**Rattus norvegicus Slit homolog 3 protein (Slit3)**

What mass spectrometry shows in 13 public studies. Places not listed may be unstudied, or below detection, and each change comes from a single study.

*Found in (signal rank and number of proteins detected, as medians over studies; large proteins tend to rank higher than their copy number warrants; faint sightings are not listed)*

- bone marrow mesenchymal stromal cells: #940 of 7300 (1 study)
- cultured neuronal cells: #1000 of 6300 (1 study)
- cardiomyocyte-neuron co-culture: #990 of 2500 (1 study)
- primitive heart tube: #2000 of 7100 (1 study)
- biotube graft: #980 of 1600 (1 study)
- neurointermediate lobe of pituitary: #2400 of 7400 (2 studies, 2300 to 2500)
- frontal cortex: #4000 of 6700 (1 study)

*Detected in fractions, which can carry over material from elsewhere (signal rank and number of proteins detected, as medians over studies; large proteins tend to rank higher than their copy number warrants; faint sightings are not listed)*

- PC12 cells, culture medium: #98 of 1600 (2 studies, 95 to 100)
- cultured neuronal cells, culture medium: #170 of 2900 (1 study)

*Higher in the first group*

- neonatal rat ventricular myocytes in culture; Tbx18 transduction vs GFP transduction: 1.9× (n=5)

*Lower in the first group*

- angiotumoroids of primary rat breast tumor cells co-cultured with adipose-derived microvascular fragments in low-attachment culture vs spheroids of rat adipose-derived microvascular fragments grown in low-attachment culture; angiotumoroid (tumor cells plus microvascular fragments) vs microvascular fragment spheroid: quantified only in MVF spheroid (n=4)

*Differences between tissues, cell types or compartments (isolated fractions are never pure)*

- femoral bone tissue of rats; defect callus with scaffold vs contralateral bone, non-diabetic rats, 21 days: 2× lower (n=4)
- femoral bone tissue of rats; defect callus with scaffold vs contralateral bone, diabetic rats, 21 days: 1.5× lower (n=4)